== Proteome of Cupriavidus necator H16 grown in fructose-limited chemostats at a dilution rate of 0.05 per hour (rows 1–345 of 4144) ==

Cupriavidus necator H16 is a soil bacterium that can grow on organic substrates or fix CO2 using hydrogen or formate as an energy source. Here it was grown in continuous culture with fructose as the limiting carbon source, at a slow dilution rate of 0.05 per hour. In a steady-state chemostat the dilution rate equals the growth rate. Whole cells were lysed and their proteins were measured by label-free mass spectrometry.

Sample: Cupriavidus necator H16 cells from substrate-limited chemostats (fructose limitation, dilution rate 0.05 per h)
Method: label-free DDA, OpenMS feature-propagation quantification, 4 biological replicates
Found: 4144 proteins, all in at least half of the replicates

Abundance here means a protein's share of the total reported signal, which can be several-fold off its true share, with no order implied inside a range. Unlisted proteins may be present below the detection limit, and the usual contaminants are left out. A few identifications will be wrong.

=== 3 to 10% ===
Chaperonin GroEL (groEL) [Q0KDR7]
Elongation factor Tu (tuf1) [Q0K5Z9]

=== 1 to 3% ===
ATP synthase subunit beta (atpD) [Q0K5M7]
NAD-reducing hydrogenase HoxS subunit alpha (hoxF) [P22317]
Cyclic nucleotide-binding domain-containing protein (hoxI) [Q79IN9]

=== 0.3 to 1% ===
Aconitate hydratase (acnA) [Q0K8F1]
Acyl carrier protein (acpP) [Q0K8M2]
ATP synthase subunit alpha (atpA) [Q0K5M5]
Chaperone protein DnaK (dnaK) [Q0K757]
Fructose-1,6-bisphosphate aldolase (fba) [Q0KE54]
Electron transfer flavoprotein subunit beta (fixA) [Q0KDG0]
ABC transporter (frcB) [Q0K137]
Carbohydrate kinase (frcK) [Q0K134]
Elongation factor G (fusA) [Q0K611]
Glyceraldehyde-3-phosphate dehydrogenase (gapA) [Q0K700]
Co-chaperonin GroES (groES) [Q0KDR8]
Probable extra-cytoplasmic solute receptor (H16_A0198) [Q0KF71]
ABC-type transporter, periplasmic component: PAAT family (H16_A0472) [Q0KEE9]
DUF5666 domain-containing protein (H16_A0496) [Q0KEC5]
Probable extra-cytoplasmic solute receptor (H16_A0592) [Q0KE31]
ABC-type transporter, periplasmic component: FeTfamily (H16_A0759) [Q0KDL4]
ABC transporter substrate-binding protein (H16_A1399) [Q0KBT6]
Alkyl hydroperoxide reductase C (H16_A1460) [Q0KBM6]
ABC-type transporter, periplasmic component: HAAT family (H16_A3630) [Q0K5N4]
ABC transporter substrate-binding protein (H16_A3660) [Q0K5K4]
Probable extra-cytoplasmic solute receptor,putative component of transport system, tripartite tricarboxylate transport (TTT) family (H16_A3718) [Q0K5E7]
Cold shock-like protein CspA (H16_B0002) [Q0K5B6]
Type VI secretion system tube protein Hcp (H16_B2432) [Q0JYG0]
Uptake hydrogenase large subunit (hoxG) [P31891]
NAD-reducing hydrogenase HoxS subunit beta (hoxH) [P22320]
NAD-reducing hydrogenase HoxS subunit gamma (hoxU) [P22318]
NAD-reducing hydrogenase HoxS subunit delta (hoxY) [P22319]
DNA-binding protein HU family (hupB3) [Q0K1U9]
Hydrogenase maturation factor HypB (hypB) [P31902]
Malate dehydrogenase (mdh) [Q0K8F5]
5-methyltetrahydropteroyltriglutamate--homocysteine methyltransferase (metE) [Q0K0V6]
Acetyl-CoA acetyltransferase (phaA) [P14611]
Acetoacetyl-CoA reductase (phaB) [P14697]
Phasin (PHA-granule associated protein) (phaP4) [Q0JZM1]
NAD(P) transhydrogenase subunit alpha part 1 (pntAa3) [Q0K718]
Phosphoenolpyruvate synthase (ppsA) [Q0KA33]
Large ribosomal subunit protein uL6 (rplF) [Q0K634]
30S ribosomal protein S1 (rpsA) [Q0KDH6]
Superoxide dismutase (sodA) [Q0KE13]
Succinate--CoA ligase [ADP-forming] subunit beta (sucC) [Q0KE75]
Thiol peroxidase (tpx) [Q0K6X1]
Type VI secretion system contractile sheath large subunit (tssC) [Q0JYF9]

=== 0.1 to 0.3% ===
Adenylate kinase (adk) [Q0KE20]
Adenosylhomocysteinase (ahcY) [Q0KF25]
Asparaginase (ansA) [Q0KAG0]
Aspartate aminotransferase family protein (aptA) [Q0KEZ8]
Acetylglutamate kinase (argB) [Q0KF61]
N-acetyl-gamma-glutamyl-phosphate reductase (argC1) [Q0KF49]
Aspartate-semialdehyde dehydrogenase (asd) [Q0K8H1]
ATP synthase epsilon chain (atpC) [Q0K5M8]
ATP synthase gamma chain (atpG) [Q0K5M6]
ATP synthase subunit delta (atpH) [Q0K5M4]
Beta-ketothiolase BktB (bktB) [Q0KBP1]
Fructose-bisphosphate aldolase, chromosomal (cbbAC) [Q59100]
Phosphoglycerate kinase, chromosomal (cbbKC) [P50319]
Ribulose bisphosphate carboxylase large chain, plasmid (cbbL2) [P42721]
Ribulose bisphosphate carboxylase small subunit, plasmid (cbbS) [Q59102]
Citrate synthase (cisY) [Q0K8G2]
Chaperone protein ClpB (clpB1) [Q0K9H5]
Phosphopantetheine adenylyltransferase (coaD) [Q0KEQ3]
Aerobic-type carbon monoxide dehydrogenase homolog, large subunit (coxL1) [Q0KEI3]
Aerobic-type carbon monoxide dehydrogenase homolog, large subunit (coxL2) [Q0KDS2]
Carbon monoxide dehydrogenase homolog, medium chain (coxM1) [Q0KEI4]
Multifunctional fusion protein (cR) [Q0K938]
4-hydroxy-tetrahydrodipicolinate synthase (dapA) [Q0KCC6]
2,3,4,5-tetrahydropyridine-2,6-dicarboxylate N-succinyltransferase (dapD) [Q0KA05]
RNA polymerase-binding transcription factor DksA (dksA1) [Q0KF75]
Phosphogluconate dehydratase (edd1) [Q0KCF2]
Elongation factor P (efp) [Q0K8N9]
Enolase (eno) [Q0KCE2]
3-oxoacyl-[acyl-carrier-protein] synthase 2 (fabF) [Q0K8M3]
Enoyl-[acyl-carrier-protein] reductase [NADH] (fabI1) [Q0K919]
Electron transfer flavoprotein subunit alpha (fixB) [Q0KDF9]
Electron transfer flavoprotein-ubiquinone oxidoreductase (fixC) [Q0KC07]
Flagellin (fliC) [Q0JYN2]
ABC-type transporter, ATPase component: CUT2 family, fructose specific (frcA) [Q0K139]
Cell division protein FtsA (ftsA) [Q0K6M8]
UTP--glucose-1-phosphate uridylyltransferase (galU) [Q0K840]
Glutamine synthetase (glnA1) [Q0K990]
Nitrogen regulatory protein PII (glnK) [Q0KDM3]
Gamma-glutamate-cysteine ligase (gshA) [Q0KEU8]
Beta protein (H16_A0011) [Q0KFQ8]
CBS domain-containing protein (H16_A0062) [Q0KFK7]
ABC transporter permease (H16_A0289) [Q0KEY1]
Insulinase family protein (H16_A0365) [Q0KEQ5]
O-linked N-acetylglucosamine transferase OGT (H16_A0376) [Q0KEP5]
Ysc84 actin-binding domain-containing protein (H16_A0495) [Q0KEC6]
Universal stress protein, UspA family (H16_A0533) [Q0KE88]
ABC-type transporter, periplasmic component: PAAT family (H16_A0772) [Q0KDK2]
DUF2059 domain-containing protein (H16_A0790) [Q0KDI4]
Quinone oxidoreductase (H16_A0933) [Q0KD42]
Glutathione S-transferase (H16_A1090) [Q0KCP0]
Glutathione S-transferase (H16_A1103) [Q0KCM7]
C-type cytochrome (H16_A1121) [Q0KCK9]
DctP family TRAP transporter solute-binding subunit (H16_A1328) [Q0KC03]
Response regulator transcription factor (H16_A1372) [Q0KBW3]
ABC-type transporter, periplasmic component: HAAT family (H16_A1520) [Q0KBG9]
Alpha/beta hydrolase (H16_A1537) [Q0KBF2]
Aldehyde dehydrogenase family protein (H16_A1919) [Q0KAF1]
Alpha/beta fold hydrolase (H16_A2092) [Q0K9Y0]
Dienelactone hydrolase family protein (H16_A2215) [Q0K9K9]
NADPH:quinone oxidoreductase (H16_A2377) [Q0K949]
ABC transporter ATP-binding protein (H16_A2382) [Q0K944]
ABC-type transporter, periplasmic component (H16_A2383) [Q0K943]
ABC-type sugar transporter, periplasmic component (H16_A2498) [Q0K8T5]
Hypothetical membrane associated protein (H16_A2637) [Q0K8F2]
Peptidyl-prolyl cis-trans isomerase (H16_A2790) [Q0K802]
Acyl-CoA synthetase (H16_A2978) [Q0K7G7]
Probable extra-cytoplasmic solute receptor (H16_A2980) [Q0K7G5]
DNA starvation/stationary phase protection protein (H16_A3108) [Q0K738]
Polyisoprenoid-binding protein (H16_A3121) [Q0K725]
ABC transporter substrate-binding protein (H16_A3298) [Q0K6J9]
Alcohol dehydrogenase (H16_A3330) [Q0K6H2]
Conserved hypothetical membrane associated protein (H16_B0220) [Q0K4Q3]
H-NS histone family protein (H16_B0227) [Q0K4P6]
TRAP-type transporter, periplasmic component (H16_B0794) [Q0K338]
Amino acid aldolase or racemase (H16_B1211) [Q0K1X3]
DNA-binding protein (H16_B1248) [Q0K1T6]
Cold shock-like protein CspA (H16_B2025) [Q0JZL7]
Virulence sensor protein BvgS (H16_B2085) [Q0JZF7]
Peroxiredoxin (H16_B2239) [Q0JZ03]
Periplasmic solute binding protein (H16_B2423) [Q0JYG9]
Probable extra-cytoplasmic solute receptor (H16_B2439) [Q0JYF3]
Exoenzymes regulatory protein aepA (H16_B2473) [Q0JYB9]
Histidinol-phosphate aminotransferase (hisC) [Q0K688]
Ribosome hibernation promoting factor (hpf) [P28613]
DNA-binding protein HU family (hupB2) [Q0K5I0]
Hydrogenase maturation factor HypD (hypD) [P31903]
Carbamoyl dehydratase HypE (hypE) [P31905]
Isocitrate dehydrogenase [NADP] (icd1) [Q0K790]
Translation initiation factor IF-2 (infB) [Q0K9B9]
Cysteine desulfurase IscS (iscS) [Q0K3Y3]
Catalase (katE1) [Q0K737]
Catalase-peroxidase (katG) [Q0K815]
ABC-type transporter, periplasmic component: HAAT family (livK1) [Q0K8G3]
ABC-type transporter, periplasmic component: HAAT family (livK2) [Q0K7B6]
Aspartokinase (lysC) [Q0KCA5]
Potassium binding protein Kbp (lysM) [Q0KCT9]
Phosphomannomutase (manB2) [Q0K7R0]
S-adenosylmethionine synthase (metK) [Q0KF39]
UDP-N-acetylglucosamine--N-acetylmuramyl-(pentapeptide) pyrophosphoryl-undecaprenol N-acetylglucosamine transferase (murG) [Q0K6M4]
N-acetylglucosamine-6-phosphate deacetylase (nagA) [Q0KEV6]
Glucosamine-6-phosphate deaminase (nagB) [Q0KEV5]
phosphoenolpyruvate--protein phosphotransferase (nagF) [Q0KEV9]
Periplasmic nitrate reductase (napA) [P39185]
Transcription termination/antitermination protein NusA (nusA) [Q0K9B8]
Dihydrolipoyl dehydrogenase (odhL) [P52992]
Pyruvate dehydrogenase E1 component (pdhA) [Q59097]
Dihydrolipoyllysine-residue acetyltransferase component of pyruvate dehydrogenase complex (pdhB) [Q59098]
Dihydrolipoyl dehydrogenase (pdhL) [Q0KBV8]
Glucose-6-phosphate isomerase (pgi) [Q0K135]
Phasin (phaP1) [Q0KBV4]
fructose-bisphosphatase (PHG027) [Q7WXT9]
Polyribonucleotide nucleotidyltransferase (pnp) [Q0KCT4]
Inorganic pyrophosphatase (ppa) [Q0KDM7]
Peptidyl-prolyl cis-trans isomerase (ppiB) [Q0KCB2]
dTDP-4-dehydrorhamnose 3,5-epimerase (rfbC) [Q0K7N9]
Large ribosomal subunit protein uL1 (rplA) [Q0K603]
Large ribosomal subunit protein uL3 (rplC) [Q0K619]
Large ribosomal subunit protein uL4 (rplD) [Q0K620]
Large ribosomal subunit protein uL5 (rplE) [Q0K631]
Large ribosomal subunit protein bL9 (rplI) [Q0K9E8]
Large ribosomal subunit protein uL10 (rplJ) [Q0K604]
Large ribosomal subunit protein bL12 (rplL) [Q0K605]
Large ribosomal subunit protein uL13 (rplM) [Q0KED9]
Large ribosomal subunit protein bL19 (rplS) [Q0KD78]
Large ribosomal subunit protein uL23 (rplW) [Q0K621]
Large ribosomal subunit protein bL25 (rplY) [Q0KEP9]
DNA-directed RNA polymerase subunit alpha (rpoA) [Q0K645]
DNA-directed RNA polymerase subunit beta (rpoB) [Q0K606]
DNA-directed RNA polymerase subunit beta' (rpoC) [Q0K607]
Small ribosomal subunit protein uS2 (rpsB) [Q0KA16]
Small ribosomal subunit protein uS7 (rpsG) [Q0K610]
Small ribosomal subunit protein uS8 (rpsH) [Q0K633]
Small ribosomal subunit protein uS10 (rpsJ) [Q0K613]
Small ribosomal subunit protein bS16 (rpsP) [Q0KD81]
Succinate dehydrogenase flavoprotein subunit (sdhA) [Q0K8F9]
Glutathione S-transferase (sspA) [Q0K6A8]
Dihydrolipoyllysine-residue succinyltransferase component of 2-oxoglutarate dehydrogenase complex (sucB) [P52993]
Succinate--CoA ligase [ADP-forming] subunit alpha (sucD) [Q0KE74]
Trigger factor (tig) [Q0KBK5]
Thioredoxin (trxA) [Q0K932]
Elongation factor Ts (tsf) [Q0KA17]
Type VI secretion system contractile sheath small subunit (tssB) [Q0JYF8]
Aminotransferase (tyrB1) [Q0KCH9]
sn-glycerol-3-phosphate-binding periplasmic protein UgpB (ugpB) [Q0K995]
Uracil-DNA glycosylase (ung) [Q0K6H8]
ABC-type transporter, periplasmic component: HAAT family (urtA) [Q0KCQ5]
Glucose-6-phosphate 1-dehydrogenase (zwf1) [Q0KEV4]
Glucose-6-phosphate 1-dehydrogenase (zwf2) [Q0K136]

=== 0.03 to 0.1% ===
Malate synthase (aceB) [Q0K9K7]
Dihydrolipoyllysine-residue acetyltransferase component of acetoin cleaving system (acoC) [P27747]
Acetyl-coenzyme A synthetase (acsA) [P31638]
Alanine--tRNA ligase (alaS) [Q0K823]
Acetylornithine aminotransferase (argD) [Q0K7C1]
Argininosuccinate synthase (argG) [Q0JY61]
Arginine biosynthesis bifunctional protein ArgJ (argJ) [Q0K6N4]
Arsenate reductase (arsC2) [Q0K5S8]
carbonic anhydrase (caa) [Q0JYI9]
Fructose-bisphosphate aldolase, plasmid (cbbAP) [Q59101]
Glyceraldehyde-3-phosphate dehydrogenase, chromosomal (cbbGC) [P50321]
Phosphoribulokinase, chromosomal (cfxP) [P19923]
ATP-dependent protease Clp, ATPase subunit (clpB2) [Q0JYG4]
ATP-dependent Clp protease ATP-binding subunit (clpC2) [Q0K1F3]
Cyanophycin synthetase (cphA) [Q0KDK0]
Cell division coordinator CpoB (cpoB) [Q0K7W7]
C-terminal processing peptidase-3, periplasmic (ctp) [Q0KET9]
D-Alanyl-D-alanine carboxypeptidase, S13 family (dacB) [Q0KE47]
oligopeptidase A (dcp) [Q0KBW6]
Glutathione-binding protein GsiB (dppA1b) [Q0K9X2]
2-dehydro-3-deoxy-phosphogluconate aldolase (eda) [Q0K1X1]
Malonyl CoA-acyl carrier protein transacylase (fabD) [Q0K8M0]
Pilus assembly protein FimV (fimV) [Q0K8H2]
Ribosome-recycling factor (frr) [Q0KA19]
Cell division protein FtsZ (ftsZ) [Q0K6M9]
Fumarate hydratase class I (fumA) [Q0K8Q6]
NAD-dependent succinate-semialdehyde dehydrogenase (gabD4) [Q0JZI5]
glutaryl-CoA dehydrogenase (ETF) (gcdH) [Q0K7X5]
Glutamate synthase [NADPH] small chain (gltD) [Q0K673]
Serine hydroxymethyltransferase (glyA) [Q0K7W0]
Gluconokinase (gntK) [Q0KCF1]
DUF1840 domain-containing protein (H16_A0158) [Q0KFB1]
Acetyl-CoA C-acyltransferase (H16_A0170) [Q0KF99]
Enoyl-CoA hydratase/carnithine racemase (H16_A0179) [Q0KF90]
hydroxymethylglutaryl-CoA lyase (H16_A0186) [Q0KF83]
Putative GTPase (G3E family) (H16_A0195) [Q0KF74]
Lytic transglycosylase domain-containing protein (H16_A0250) [Q0KF19]
Glutathione S-transferase (H16_A0252) [Q0KF17]
FAA hydrolase family protein (H16_A0361) [Q0KEQ9]
3-methylmercaptopropionyl-CoA dehydrogenase (H16_A0816) [Q0KDF8]
CBS domain-containing protein (H16_A1314) [Q0KC17]
SDR family oxidoreductase (H16_A1325) [Q0KC06]
CoA transferase subunit A (H16_A1331) [Q0KC00]
CoA transferase subunit B (H16_A1332) [Q0KBZ9]
Probable extra-cytoplasmic solute receptor (H16_A1360) [Q0KBX3]
DUF1488 domain-containing protein (H16_A1365) [Q0KBX0]
peptidylprolyl isomerase (H16_A1514) [Q0KBH5]
Acyl-CoA synthetase (AMP-forming)/AMP-acid ligase II (H16_A1519) [Q0KBH0]
3-hydroxyacyl-CoA dehydrogenase (H16_A1526) [Q0KBG3]
NADP-dependent oxidoreductase (H16_A1533) [Q0KBF6]
Hypothetical membrane spanning protein (H16_A1592) [Q0KB97]
NAD(P)H-dependent oxidoreductase (H16_A1676) [Q0KB16]
NAD(P)/FAD-dependent oxidoreductase (H16_A1765) [Q0KAU3]
Universal stress protein (H16_A2161) [Q0K9R3]
Universal stress protein (H16_A2220) [Q0K9K4]
ABC transporter permease (H16_A2257) [Q0K9G7]
thioredoxin-dependent peroxiredoxin (H16_A2269) [Q0K9F5]
Probable periplasmic serine endoprotease DegP-like (H16_A2560) [Q0K8M8]
ABC transporter substrate-binding protein (H16_A2642) [Q0K8E7]
Class I SAM-dependent methyltransferase (H16_A2803) [Q0K7Y9]
ABC transporter substrate-binding protein (H16_A3003) [Q0K7E2]
Cold shock-like protein CspA (H16_A3054) [Q0K792]
Response regulator (H16_A3117) [Q0K729]
Polyisoprenoid-binding protein (H16_A3122) [Q0K724]
Glutaredoxin (H16_A3343) [Q0K6F9]
DUF2314 domain-containing protein (H16_A3557) [Q0K5V5]
M20/M25/M40 family metallo-hydrolase (H16_A3588) [Q0K5S5]
ABC transporter permease (H16_B0061) [Q0K557]
LuxR family transcriptional regulator (H16_B0754) [Q0K373]
Acetyl-CoA C-acyltransferase (H16_B0759) [Q0K368]
Probable extra-cytoplasmic solute receptor (H16_B0766) [Q0K361]
DUF1254 domain-containing protein (H16_B1582) [Q0K0V5]
VOC family protein (H16_B1645) [Q0K0P4]
IclR family transcriptional regulator (H16_B1833) [Q0K059]
Phasin family protein (H16_B1934) [Q0JZV8]
Alpha/beta hydrolase (H16_B1943) [Q0JZU9]
Intracellular protease/amidase (H16_B2498) [Q0JY94]
Penicillin G acylase (H16_B2499) [Q0JY93]
D-beta-hydroxybutyrate dehydrogenase (hbdH1) [Q9X6U2]
Protein deglycase HchA (hchA) [Q0K1I7]
1-(5-phosphoribosyl)-5-[(5-phosphoribosylamino)methylideneamino] imidazole-4-carboxamide isomerase (hisA) [Q0K692]
Flavohemoprotein (hmp) [P39662]
HupV protein (hoxC) [Q79IP6]
Uptake hydrogenase small subunit (hoxK) [P31892]
Hydrogenase maturation protease (hoxW) [Q79IP0]
Chaperone protein HtpG (htpG) [Q0K8D7]
Hydrogenase maturation factor HypB (hypB2) [Q7WXM8]
Carbamoyltransferase HypF homolog (hypF1) [P45805]
Hsp20/alpha crystallin family protein (ibpA2) [Q0KBR2]
Isocitrate dehydrogenase [NADP] (icd2) [Q0JZW1]
Ketol-acid reductoisomerase (NADP(+)) (ilvC) [Q0KCU2]
Translation initiation factor IF-1 1 (infA1) [Q0K8Z9]
histidine kinase (kdpD1) [Q0K8I9]
2-dehydro-3-deoxyphosphooctonate aldolase (kdsA) [Q0KCE4]
Lon protease (lon) [Q0KBK2]
Acyl-[acyl-carrier-protein]--UDP-N-acetylglucosamine O-acyltransferase (lpxA) [Q0KA28]
Malic enzyme (NAD-binding) (maeA) [Q0K6Z3]
Malic enzyme (NADP) (maeB) [Q0KCX7]
Aminotransferase class I/II-fold pyridoxal phosphate-dependent enzyme (metY2) [Q0JZ13]
Septum site-determining protein MinD (minD) [Q0KFI4]
Cell shape-determining protein MreB (mreB) [Q0KFF6]
UDP-N-acetylmuramoyl-tripeptide--D-alanyl-D-alanine ligase (murF) [Q0K6M0]
Nucleoside diphosphate kinase (ndk) [Q0K958]
Non-ribosomal peptide synthetase (nrpA) [Q0K0K2]
Non-ribosomal peptide synthetase (nrpC) [Q0K0K4]
Response regulator (ntrX) [Q0K5H1]
NADH-quinone oxidoreductase subunit F (nuoF) [Q0KCS5]
Transcription termination/antitermination protein NusG (nusG) [Q0K601]
2-oxoglutarate dehydrogenase E1 component (odhA) [Q59106]
Organic hydroperoxide resistance protein (ohr) [Q0K4W6]
Response regulator, OmpR-family (ompR) [Q0KBM3]
Aspartate 1-decarboxylase (panD) [Q9ZHI5]
Phosphoenolpyruvate carboxykinase [GTP] (pepck) [Q0K5F4]
Aminopeptidase N (pepN) [Q0KCX9]
Phasin (PHA-granule associated protein) (phaP3) [Q0K9Q2]
Phenylalanine--tRNA ligase beta subunit (pheT) [Q0KBY8]
Type IV pilus twitching motility protein PilT (pilT) [Q0K742]
Peptidyl-prolyl cis-trans isomerase (ppiA) [Q0KCB1]
Serine protein kinase (prkA) [Q0K3C7]
Ribose-phosphate pyrophosphokinase (prsA) [Q0KEP8]
Adenylosuccinate synthetase (purA) [Q0K972]
Phosphoribosylamine--glycine ligase (purD) [Q0KD60]
Bifunctional purine biosynthesis protein PurH (purH) [Q0KEC0]
Phosphoribosylformylglycinamidine synthase (purL) [Q0KBH8]
Phosphoribosylformylglycinamidine cyclo-ligase (purM) [Q0K769]
Formate-dependent phosphoribosylglycinamide formyltransferase (purT) [Q0KAH8]
Aspartate racemase (racX) [Q0JYH1]
Transcription termination factor Rho (rho) [Q0K931]
Large ribosomal subunit protein uL11 (rplK) [Q0K602]
Large ribosomal subunit protein uL14 (rplN) [Q0K629]
Large ribosomal subunit protein uL16 (rplP) [Q0K626]
Large ribosomal subunit protein bL17 (rplQ) [Q0K646]
Large ribosomal subunit protein uL18 (rplR) [Q0K635]
Large ribosomal subunit protein uL22 (rplV) [Q0K624]
Large ribosomal subunit protein bL28 (rpmB) [Q0K7B2]
Large ribosomal subunit protein uL29 (rpmC) [Q0K627]
Small ribosomal subunit protein uS4 (rpsD) [Q0K644]
Small ribosomal subunit protein uS5 (rpsE) [Q0K636]
Small ribosomal subunit protein bS6 (rpsF) [Q0K9E5]
Small ribosomal subunit protein bS18 (rpsR) [Q0K9E7]
Succinate dehydrogenase iron-sulfur subunit (sdhB) [Q0K8G0]
Serine--tRNA ligase (serS) [Q0KDK9]
ABC-type transporter, ATPase component (tauB) [Q0JZ16]
Phosphomethylpyrimidine synthase (thiC) [Q0KF34]
Homoserine dehydrogenase (thrA) [Q0K9F8]
Metalloprotease TldD (tldD) [Q0KCK6]
DNA topoisomerase (topB) [Q0K5G1]
Type VI secretion system baseplate subunit TssK (tssK) [Q0JYH4]
Large ribosomal subunit assembly factor BipA (typA) [Q0K9D1]
Ubiquinone biosynthesis protein UbiU (ubiU) [Q7WX85]

The chaperonin GroEL and elongation factor Tu lead the list, followed by subunits of the soluble NAD-reducing hydrogenase (HoxF, HoxH, HoxY, HoxU, HoxI). This hydrogenase is expressed even though no hydrogen was supplied. Enzymes of polyhydroxybutyrate synthesis (PhaA, PhaB) and a phasin are also abundant, as are the fructose ABC transporter component FrcB and the carbohydrate kinase FrcK.